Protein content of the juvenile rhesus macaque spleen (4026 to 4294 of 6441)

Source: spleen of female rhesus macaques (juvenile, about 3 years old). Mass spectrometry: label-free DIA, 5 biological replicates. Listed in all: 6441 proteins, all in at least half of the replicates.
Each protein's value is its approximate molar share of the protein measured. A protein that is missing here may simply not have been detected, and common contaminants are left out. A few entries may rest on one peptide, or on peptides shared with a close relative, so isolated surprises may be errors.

Gene or accession,Description,Amount (ppm),Detected in
FBXL20,F-box/LRR-repeat protein 2,6.5,5/5
F6Y5F5,,6.5,5/5
A0A1D5QCH9,,6.5,5/5
RFC3,Replication factor C subunit 3,6.5,5/5
A0A1C9J7S5,Lymphocyte function-associated antigen 3,6.5,5/5
DPF2,Zinc finger protein ubi-d4,6.5,5/5
F7DGV0,,6.5,5/5
EGK_10087,DNA (cytosine-5)-methyltransferase,6.5,5/5
CNOT2,CCR4-NOT transcription complex subunit 2,6.5,5/5
ARPIN,Arpin,6.5,5/5
A0A1D5Q9W9,,6.5,3/5
COG5,Conserved oligomeric Golgi complex subunit 5,6.5,5/5
METTL1,tRNA (guanine-N(7)-)-methyltransferase,6.5,5/5
OGFR,Opioid growth factor receptor,6.5,5/5
HECTD3,E3 ubiquitin-protein ligase HECTD3,6.5,5/5
RMND1,Required for meiotic nuclear division 1 homolog,6.5,5/5
F6X9Y3,,6.5,5/5
ARID1B,AT-rich interaction domain 1B,6.5,5/5
F7GSG4,,6.5,5/5
F7DWN8,Isochorismatase domain containing 2,6.5,5/5
PAPLN,Papilin,6.5,5/5
NEK7,NEK6-subfamily protein kinase,6.5,5/5
F6UFR3,,6.5,5/5
A0A1D5RDG2,,6.5,5/5
A0A1D5Q4L1,,6.5,5/5
VPS51,Vacuolar protein sorting-associated protein 51 homolog,6.5,5/5
PPP1R8,Nuclear inhibitor of protein phosphatase 1,6.5,5/5
TMEM184C,Transmembrane protein 184C,6.5,4/5
CA8,Carbonic anhydrase,6.4,5/5
NR5A1,Steroidogenic factor 1,6.4,5/5
KRTCAP2,Dolichyl-diphosphooligosaccharide--protein glycosyltransferase subunit KCP2,6.4,4/5
A0A1D5Q6Q8,,6.4,5/5
CCDC9,Coiled-coil domain containing 9,6.4,5/5
MRPS27,Small ribosomal subunit protein mS27,6.4,5/5
DNAJB2,DnaJ heat shock protein family (Hsp40) member B2,6.4,5/5
IGFBP7,Insulin-like growth factor-binding protein 7,6.4,5/5
PSMG3,Proteasome assembly chaperone 3,6.4,5/5
EGK_01210,Core Histone H2A/H2B/H3 domain-containing protein,6.4,5/5
SETD3,protein-histidine N-methyltransferase,6.4,5/5
A0A1D5Q311,,6.4,5/5
GSTZ1,maleylacetoacetate isomerase,6.4,5/5
INPPL1,"Phosphatidylinositol 3,4,5-trisphosphate 5-phosphatase 2",6.4,4/5
EGK_10754,DNA-directed RNA polymerase I subunit RPA34,6.4,5/5
A0A1D5R074,,6.4,4/5
A0A1D5QKY0,,6.4,5/5
GAK,Cyclin-G-associated kinase,6.4,5/5
INTS10,Integrator complex subunit 10,6.4,5/5
A0A1D5R044,,6.4,4/5
JAK1,Tyrosine-protein kinase,6.4,5/5
BOP1,Ribosome biogenesis protein BOP1,6.4,5/5
CLCC1,Chloride channel CLIC-like protein 1,6.4,5/5
INTS2,Integrator complex subunit 2,6.4,5/5
F6UYR1,,6.4,5/5
A0A1D5QNM6,,6.4,5/5
GIGYF2,GRB10 interacting GYF protein 2,6.4,5/5
F6QTW7,,6.4,5/5
GOSR1,Golgi SNAP receptor complex member 1,6.4,5/5
A0A1D5Q736,,6.4,5/5
UCKL1,Uridine-cytidine kinase,6.4,5/5
RAB24,Ras-related protein Rab-24,6.3,5/5
CDH5,Cadherin 5,6.3,5/5
PLXNA1,Plexin-A1,6.3,4/5
SCAMP1,Secretory carrier-associated membrane protein,6.3,5/5
EGK_19758,Perforin-1,6.3,5/5
AEBP1,Adipocyte enhancer-binding protein 1,6.3,5/5
MTHFD2,Tetrahydrofolate dehydrogenase/cyclohydrolase NAD(P)-binding domain-containing protein,6.3,5/5
A0A1D5RE53,,6.3,5/5
YIPF4,Protein YIPF,6.3,5/5
ZC3H11A,Zinc finger CCCH domain-containing protein 11A,6.3,5/5
RBPMS,"RNA binding protein, mRNA processing factor",6.3,5/5
F7AHN7,,6.3,5/5
KPNA2,Importin subunit alpha,6.3,5/5
MEF2B,Myocyte enhancer factor 2B,6.3,5/5
DIS3L2,DIS3-like exonuclease 2,6.3,5/5
PTK2,Focal adhesion kinase 1,6.3,5/5
STX8,Syntaxin-8,6.3,5/5
AAAS,Aladin,6.3,5/5
A0A1D5QTU2,,6.3,5/5
WNK2,non-specific serine/threonine protein kinase,6.3,5/5
MIDEAS,Mitotic deacetylase associated SANT domain protein,6.3,5/5
AGPS,Alkylglycerone-phosphate synthase,6.3,5/5
F6V8D4,,6.3,5/5
ARSA,Arylsulfatase A,6.3,5/5
ITGA5,Integrin alpha-5,6.3,5/5
A0A1D5R483,,6.3,5/5
LYSMD2,LysM and putative peptidoglycan-binding domain-containing protein 2,6.3,5/5
A0A1D5R7H0,,6.3,5/5
DOCK5,Dedicator of cytokinesis 5,6.2,5/5
EGK_16274,Trafficking protein particle complex subunit 11,6.2,5/5
EGK_07995,Esterase OVCA2,6.2,5/5
F6PWV4,,6.2,5/5
PRKAG1,5'-AMP-activated protein kinase subunit gamma-1,6.2,5/5
ERI3,ERI1 exoribonuclease 3,6.2,5/5
TOMM22,Mitochondrial import receptor subunit TOM22 homolog,6.2,5/5
NFATC1,Nuclear factor of activated T cells 1,6.2,5/5
EGK_12662,HIRA-interacting protein 3,6.2,4/5
MAD1L1,Mitotic spindle assembly checkpoint protein MAD1,6.2,5/5
KAZN,"Kazrin, periplakin interacting protein",6.2,5/5
F7C878,,6.2,5/5
MRPL4,Large ribosomal subunit protein uL4m,6.2,5/5
AKAP8,A-kinase anchoring protein 8,6.2,5/5
ASCC2,Activating signal cointegrator 1 complex subunit 2,6.2,5/5
ADSSL1,Adenylosuccinate synthetase isozyme 1,6.2,5/5
ARHGAP12,Rho GTPase-activating protein 12,6.2,5/5
PGLYRP2,Peptidoglycan recognition protein 2,6.2,5/5
MTFR1L,Mitochondrial fission regulator,6.2,5/5
F7G7E9,,6.2,5/5
CKAP4,Cytoskeleton-associated protein 4,6.2,4/5
MARS2,"Methionine--tRNA ligase, mitochondrial",6.2,5/5
MSH2,DNA mismatch repair protein,6.2,5/5
CASK,Peripheral plasma membrane protein CASK,6.2,5/5
A0A1D5QBY8,,6.2,5/5
SNX29,Sorting nexin 29,6.2,5/5
EGK_05698,PH and SEC7 domain-containing protein 4,6.2,5/5
RAF1,RAF proto-oncogene serine/threonine-protein kinase,6.2,5/5
HSPA13,Heat shock 70 kDa protein 13,6.2,5/5
ARHGAP15,Rho GTPase-activating protein 15,6.2,5/5
BYSL,Bystin like,6.2,5/5
REPS1,RALBP1 associated Eps domain containing 1,6.2,5/5
DCTN4,Dynactin subunit 4,6.2,5/5
UBL4A,Ubiquitin like 4A,6.2,5/5
RNF5,E3 ubiquitin-protein ligase RNF,6.2,5/5
A0A1D5Q911,,6.2,5/5
WASHC5,WASH complex subunit 5,6.2,5/5
MPV17,Mitochondrial inner membrane protein Mpv17,6.2,4/5
EGK_13616,General transcription factor II-I,6.2,5/5
RGS3,Regulator of G-protein signaling 3,6.2,5/5
A0A0U3S5D0,LAIR1,6.2,4/5
PPP4R3A,SMEK homolog 1,6.2,5/5
TSC2,Tuberin,6.2,5/5
MLYCD,"Malonyl-CoA decarboxylase, mitochondrial",6.2,5/5
MECR,"Enoyl-[acyl-carrier-protein] reductase, mitochondrial",6.2,5/5
EGK_09821,Azurocidin,6.2,5/5
PROC,Vitamin K-dependent protein C,6.2,5/5
QRICH1,Glutamine rich 1,6.2,5/5
SLC25A46,Mitochondrial outer membrane protein SLC25A46,6.2,5/5
VCPIP1,Deubiquitinating protein VCPIP1,6.2,5/5
SNCA,Alpha-synuclein,6.2,5/5
BRCC3,Lys-63-specific deubiquitinase,6.2,5/5
RBM15B,Putative RNA-binding protein 15B,6.2,5/5
LOC712324,COMM domain containing 4,6.1,5/5
A0A1D5Q2L9,,6.1,5/5
IMP3,U3 small nucleolar ribonucleoprotein protein IMP3,6.1,5/5
EGK_09751,Serpin B10,6.1,5/5
BAG2,BAG family molecular chaperone regulator 2,6.1,4/5
PTPRM,protein-tyrosine-phosphatase,6.1,5/5
SCYL1,N-terminal kinase-like protein,6.1,5/5
SYNGR1,Synaptogyrin 1,6.1,5/5
ITPR1,"Inositol 1,4,5-trisphosphate receptor",6.1,5/5
GAMT,Guanidinoacetate N-methyltransferase,6.1,5/5
DDX50,ATP-dependent RNA helicase DDX50,6.1,5/5
HECTD1,E3 ubiquitin-protein ligase,6.1,5/5
A0A1D5QZ73,,6.1,3/5
NHSL2,NHS like 2,6.1,5/5
C1orf69,"Putative transferase CAF17, mitochondrial",6.1,5/5
EGK_04544,Peptidyl-prolyl cis-trans isomerase,6.1,5/5
YIPF1,Nucleoporin NDC1,6.1,5/5
MCM4,DNA replication licensing factor MCM4,6.1,5/5
HIKESHI,Protein Hikeshi,6.1,5/5
PIGS,Phosphatidylinositol glycan anchor biosynthesis class S,6.1,5/5
CUL1,Cullin-1,6.1,5/5
ZC3H13,Zinc finger CCCH-type containing 13,6.1,5/5
F6RD69,,6.1,5/5
QRSL1,"Glutamyl-tRNA(Gln) amidotransferase subunit A, mitochondrial",6.1,5/5
PPP2R5E,Serine/threonine-protein phosphatase 2A 56 kDa regulatory subunit,6.1,5/5
GPHN,Gephyrin,6.1,5/5
ENPP1,Ectonucleotide pyrophosphatase/phosphodiesterase family member 1,6.1,5/5
UBE2R2,E2 ubiquitin-conjugating enzyme,6.1,4/5
PRG3,"Proteoglycan 3, pro eosinophil major basic protein 2",6.1,5/5
NCAPH,Condensin complex subunit 2,6.1,3/5
F6UMF9,,6.1,5/5
A0A1D5QJC4,,6.1,5/5
TRAF6,TNF receptor-associated factor 6,6.1,5/5
PPP1R3D,Protein phosphatase 1 regulatory subunit,6.1,5/5
NABP1,SOSS complex subunit B2,6.1,5/5
CWC15,Spliceosome-associated protein CWC15 homolog,6.1,5/5
PNISR,PNN interacting serine and arginine rich protein,6.1,5/5
BPNT2,"Golgi-resident adenosine 3',5'-bisphosphate 3'-phosphatase",6.1,5/5
G7N8I5,,6.1,5/5
MRTO4,Ribosome assembly factor mrt4,6.1,5/5
KLC4,Kinesin light chain,6,5/5
ABCB7,"Iron-sulfur clusters transporter ABCB7, mitochondrial",6,5/5
SKIC3,Superkiller complex protein 3,6,5/5
THAP11,THAP domain-containing protein 11,6,5/5
TSR1,Pre-rRNA-processing protein TSR1 homolog,6,5/5
TOP2A,DNA topoisomerase 2,6,5/5
WIPF2,WAS/WASL-interacting protein family member 2,6,5/5
F7HGX9,,6,5/5
AGAP2,"ArfGAP with GTPase domain, ankyrin repeat and PH domain 2",6,5/5
RBM26,RNA-binding protein 26,6,5/5
RABEP1,Rab GTPase-binding effector protein 1,6,5/5
H9YW87,,6,5/5
EXOSC10,Exosome complex component 10,6,5/5
A0A1D5RCT4,,6,5/5
CRYZL1,Quinone oxidoreductase-like protein 1,6,5/5
NUB1,NEDD8 ultimate buster 1,6,5/5
GANC,"Glucosidase alpha, neutral C",6,5/5
GRIPAP1,GRIP1 associated protein 1,6,5/5
A0A1D5Q209,,6,5/5
AES,Amino-terminal enhancer of split isoform b,6,5/5
EGK_01700,Laminin subunit beta-3,6,5/5
F7BNM4,,6,5/5
BTN3A1,RING-type E3 ubiquitin transferase,6,5/5
PAWR,Pro-apoptotic WT1 regulator,6,5/5
EGK_10696,IRG-type G domain-containing protein,6,5/5
DNAH10,Dynein axonemal heavy chain 10,6,5/5
A0A1D5R169,,6,5/5
PTRHD1,peptidyl-tRNA hydrolase,6,5/5
METTL16,U6 small nuclear RNA (adenine-(43)-N(6))-methyltransferase,6,5/5
FAIM,Fas apoptotic inhibitory molecule 1,6,5/5
MRPL1,Large ribosomal subunit protein uL1m,6,5/5
WDR12,Ribosome biogenesis protein WDR12,6,5/5
A0A1D5RKV9,,6,4/5
USE1,Vesicle transport protein USE1,6,5/5
CAMK1D,calcium/calmodulin-dependent protein kinase,6,5/5
EGK_03476,"Inositol 1,4,5-trisphosphate receptor",6,5/5
F7GWD7,,6,5/5
EGK_10349,Armadillo repeat-containing protein 6,6,5/5
DIMT1,rRNA adenine N(6)-methyltransferase,6,5/5
STX11,Syntaxin-11,5.9,5/5
AGPAT1,1-acyl-sn-glycerol-3-phosphate acyltransferase,5.9,5/5
RBM6,RNA binding motif protein 6,5.9,4/5
LCMT1,Leucine carboxyl methyltransferase 1,5.9,5/5
RPS6KB2,Ribosomal protein S6 kinase,5.9,4/5
A0A1D5QFQ1,,5.9,5/5
TIMM23,Mitochondrial import inner membrane translocase subunit TIM23,5.9,5/5
SELENOT,Selenoprotein T,5.9,4/5
USP12,ubiquitinyl hydrolase 1,5.9,5/5
NENF,Neudesin,5.9,5/5
A0A1D5QU75,,5.9,5/5
EI24,EI24 autophagy associated transmembrane protein,5.9,5/5
A0A1D5RFT7,,5.9,5/5
MCMBP,Mini-chromosome maintenance complex-binding protein,5.9,5/5
SNW1,SNW domain-containing protein 1,5.9,5/5
F7GX71,,5.9,5/5
MFF,Mitochondrial fission factor,5.9,5/5
USP3,Ubiquitin carboxyl-terminal hydrolase,5.9,5/5
CARS2,"Probable cysteine--tRNA ligase, mitochondrial",5.9,5/5
TXLNA,Alpha-taxilin,5.9,5/5
A0A1D5RBI2,,5.9,5/5
A0A1D5Q5I4,,5.9,5/5
PGPEP1,Pyroglutamyl-peptidase I,5.9,5/5
LACTB2,Endoribonuclease LACTB2,5.9,5/5
EGK_07808,IF rod domain-containing protein,5.9,3/5
NFKBIE,NF-kappa-B inhibitor epsilon,5.9,5/5
EGK_13136,Transcription factor 25,5.9,5/5
HDDC3,"Guanosine-3',5'-bis(diphosphate) 3'-pyrophosphohydrolase MESH1",5.9,5/5
MYBBP1A,Myb-binding protein 1A isoform 2,5.9,5/5
ACOX1,Acyl-coenzyme A oxidase,5.8,5/5
GIT1,GIT ArfGAP 1,5.8,5/5
A0A1D5QUX5,,5.8,5/5
A0A1D5QTA5,,5.8,5/5
ANAPC1,Anaphase-promoting complex subunit 1,5.8,5/5
ASMTL,N-acetylserotonin O-methyltransferase-like protein isoform 1,5.8,5/5
A0A1D5R0M4,,5.8,5/5
TMEM55B,"Phosphatidylinositol-4,5-bisphosphate 4-phosphatase",5.8,5/5
IKBKG,NF-kappa-B essential modulator,5.8,5/5
MAP3K20,Mitogen-activated protein kinase kinase kinase 20,5.8,5/5
LPCAT2,Lysophosphatidylcholine acyltransferase 2,5.8,5/5
CLPTM1,CLPTM1 regulator of GABA type A receptor forward trafficking,5.8,5/5
UBE3C,Ubiquitin-protein ligase E3C,5.8,5/5
ITGB4,Integrin beta,5.8,5/5
DDHD2,DDHD domain containing 2,5.8,5/5
RIPK2,Receptor-interacting serine/threonine-protein kinase 2,5.8,4/5
ELP4,Elongator complex protein 4,5.8,5/5
SELP,L-selectin,5.8,5/5
INPP4A,Inositol polyphosphate-4-phosphatase type I A,5.8,5/5
F7GWD3,,5.8,4/5
F6UW16,,5.8,5/5